gob-1, Trehalose-phosphatase, Caenorhabditis elegans [Q9XTQ5]

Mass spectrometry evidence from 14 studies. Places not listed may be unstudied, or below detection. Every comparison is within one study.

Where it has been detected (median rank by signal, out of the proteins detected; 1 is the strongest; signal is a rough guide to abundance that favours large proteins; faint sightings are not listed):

  dauer larva [rank 1800 of 3100 (1 study)]
  young adult [rank 2700 of 5200 (2 studies, 2200 to 3100)]
  whole organism [rank 2800 of 4800 (4 studies, 2100 to 3500)]
  whole animal [rank 2900 of 5000 (3 studies, 2600 to 3500)]
  L4 larva [rank 3200 of 6000 (1 study)]
  whole body [rank 3300 of 5300 (4 studies, 3000 to 3900)]